# Arabidopsis thaliana PMEI6 (Pectinesterase inhibitor 6)

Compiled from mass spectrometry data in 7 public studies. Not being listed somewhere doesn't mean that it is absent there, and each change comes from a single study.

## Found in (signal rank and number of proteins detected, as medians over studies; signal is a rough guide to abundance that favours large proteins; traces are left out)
seed; rank 1100 of 7800 (1 study)
leaf trichomes; rank 510 of 940 (1 study)
dry seed; rank 1500 of 2800 (1 study)
root; rank 3500 of 7800 (2 studies, 2300 to 4800)

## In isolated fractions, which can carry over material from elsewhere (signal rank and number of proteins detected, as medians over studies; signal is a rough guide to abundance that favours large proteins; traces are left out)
seed, monosomes; rank 660 of 6300 (1 study)
seed, polysomes; rank 1400 of 5300 (1 study)

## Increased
Cvi-0 vs Col-0, imbibed seeds, polysomal fraction — seeds of Arabidopsis thaliana accession Cvi-0 vs seeds of Arabidopsis thaliana accession Col-0 — 2.6x (n=3)

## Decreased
lon1-1 mutant vs wild type Col-0 — 8-day-old dark-grown seedlings of Arabidopsis thaliana — 1.9x (n=3)